# CYTC-2 Cytochrome c-2 in Arabidopsis thaliana

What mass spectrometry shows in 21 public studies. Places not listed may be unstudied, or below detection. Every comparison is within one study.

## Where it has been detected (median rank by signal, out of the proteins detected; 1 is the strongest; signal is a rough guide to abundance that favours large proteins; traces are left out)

- leaf trichomes — no. 450 of 940 (1 study)
- seed — no. 1000 of 4400 (2 studies, 490 to 1600)
- cultured cells — no. 950 of 3100 (2 studies, 300 to 1600)
- seedling — no. 1300 of 3900 (6 studies, 530 to 3900)
- cell suspension culture — no. 1500 of 4800 (1 study)
- leaf — no. 1100 of 2600 (3 studies, 860 to 2300)
- dry seed — no. 1200 of 2800 (1 study)
- mature pollen — no. 1900 of 3700 (1 study)
- whole plant — no. 3100 of 4800 (3 studies, 3000 to 5600)

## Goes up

- Albugo candida Nc2 infection (10 days) vs uninfected, in apoplastic fluid from leaves of Arabidopsis thaliana: 3.6× (n=3)
- nitrogen starvation vs control with nitrogen, in atg5 knockout, in Arabidopsis thaliana plants: 6.5× (n=4)

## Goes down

- phosphate vs phosphate-starved, in Arabidopsis thaliana suspension cell cultures: 1.5× (n=4)
- phosphite vs phosphate-starved, in Arabidopsis thaliana suspension cell cultures: 1.5× (n=4)
- carbon starvation vs control with carbon, in Arabidopsis thaliana Col-0 plants: 1.9× (n=4)
- carbon starvation vs control with carbon, in atg7 knockout, in Arabidopsis thaliana plants: 2.1× (n=4)
- carbon starvation vs control with carbon, in atg8 nine-gene mutant, in Arabidopsis thaliana plants: 1.8× (n=4)

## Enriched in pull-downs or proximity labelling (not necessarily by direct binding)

- MTF BirA mitochondrial pull-down vs wild-type control pull-down, in streptavidin pull-downs of mitochondria from Arabidopsis thaliana root cell cultures: 3.9× (n=3)
- mRACE pull-down of MTF-labelled mitochondria vs wild-type negative control, root cultures, in mRACE affinity purifications from Arabidopsis thaliana root cultures: 3.7× (n=3)